Title: Escherichia coli atpB ATP synthase subunit a [P0AB98]

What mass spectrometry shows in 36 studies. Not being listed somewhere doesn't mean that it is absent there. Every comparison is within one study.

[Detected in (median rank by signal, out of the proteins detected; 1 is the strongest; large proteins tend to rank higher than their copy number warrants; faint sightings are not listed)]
• cultured cells  no. 810 of 1900 (29 studies, middle half 530 to 1000)
• cultured cells (Escherichia coli with Escherichia phage hildybeyeler)  no. 920 of 2400 (1 study)

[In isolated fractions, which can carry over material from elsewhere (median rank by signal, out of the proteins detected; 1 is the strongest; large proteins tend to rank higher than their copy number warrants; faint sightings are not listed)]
• cultured cells, membrane vesicles, gradient fraction 4  no. 140 of 2000 (1 study)
• cultured cells, membrane vesicles, gradient fraction 3  no. 150 of 1600 (1 study)
• cultured cells, membrane vesicles, gradient fraction 5  no. 200 of 2000 (1 study)
• cultured cells, membrane vesicles, gradient fraction 2  no. 130 of 760 (1 study)
• cultured cells, membrane vesicles, gradient fraction 6  no. 250 of 2000 (1 study)
• cultured cells, membrane vesicles, gradient fraction 7  no. 370 of 2000 (1 study)
• cultured cells, 40S particles  no. 270 of 1000 (1 study)
• cultured cells, membranes  no. 340 of 1600 (2 studies, 310 to 370)
• cultured cells, membrane vesicles, gradient fraction 11  no. 400 of 1900 (1 study)
• cultured cells, protein aggregates  no. 530 of 2400 (1 study)
• cultured cells, membrane vesicles, gradient fraction 8  no. 570 of 2000 (1 study)

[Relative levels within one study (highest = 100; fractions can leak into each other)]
• fractions of cultured cells: membrane vesicles, gradient fraction 4 100, membrane vesicles, gradient fraction 3 92, membrane vesicles, gradient fraction 5 70, membrane vesicles, gradient fraction 2 62, down to membrane vesicles, gradient fraction 8 22

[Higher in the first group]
• tolC ybjP double deletion vs wild type, stationary phase [Escherichia coli BW25113 cells grown in Mueller Hinton broth, stationary phase]: 2.2× (n=3)
• lyophilized vs flash-frozen cell pellets before bead-beating [cultured Escherichia coli K-12 MG1655 cells grown in LB broth]: 2.6× (n=5)

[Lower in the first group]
• aerobic vs anaerobic growth, wild type [Escherichia coli K-12 MG1655 cells grown in MOPS glucose minimal medium]: 2× (n=3)
• 20S particles vs 30S particles, both in rneΔMTS strain [20S particles from sucrose gradients of Escherichia coli K-12 cells vs 30S ribosomal particles from sucrose gradients of Escherichia coli K-12 cells]: 2.6× (n=3)
• nitroxoline-resistant mutant M10 vs wild type [Escherichia coli ATCC 25922 grown to early stationary phase in Mueller-Hinton broth]: 2× (n=4)
• recA deletion vs wild type, both treated with ciprofloxacin [Escherichia coli clinical isolate FI10 cultures in LB medium]: 1.7× (n=6)
• Resc4 expression vs natural metC expression [soluble fraction of E. coli delta metC cells grown in minimal medium to stationary phase]: 3.2× (n=3)
• tsp deletion vs wild type [Escherichia coli K-12 MG1655 cells in late stationary phase LB culture]: 1.7× (n=3)